**EPCAM (Epithelial cell adhesion molecule), Canis lupus**

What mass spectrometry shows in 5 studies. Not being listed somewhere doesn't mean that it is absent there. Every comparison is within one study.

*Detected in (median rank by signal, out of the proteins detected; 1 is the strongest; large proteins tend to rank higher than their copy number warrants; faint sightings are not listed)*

- SI-6 cells (Canis lupus familiaris with Influenza A virus) [no. 900 of 1300 (1 study)]

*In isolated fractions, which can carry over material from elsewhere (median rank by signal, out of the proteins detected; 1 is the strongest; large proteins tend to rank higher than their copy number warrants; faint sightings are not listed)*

- ileum, mucus [no. 71 of 3100 (1 study)]
- cecum, mucus [no. 72 of 2700 (1 study)]
- distal colon, mucus [no. 110 of 3600 (1 study)]
- proximal colon, mucus [no. 110 of 3200 (1 study)]
- jejunum, mucus [no. 120 of 3500 (1 study)]
- duodenum, mucus [no. 140 of 3300 (1 study)]
- dog uterine stromal cells, extracellular vesicles [no. 370 of 2200 (1 study)]

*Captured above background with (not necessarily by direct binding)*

- claudin 14 pull-down vs GFP alone, in anti-GFP pull-downs from MDCK-C7 cells expressing tagged human claudins or GFP: 5.1× (n=4)
- claudin 7 pull-down vs GFP alone, in anti-GFP pull-downs from MDCK-C7 cells expressing tagged human claudins or GFP: quantified only in Claudin 7 (n=4)
- Pals1-APEX2-EGFP (0 min) vs NES-APEX2 control, in streptavidin pull-downs of APEX2 proximity-labelled proteins from MDCK-II cells: 2.5× (n=4)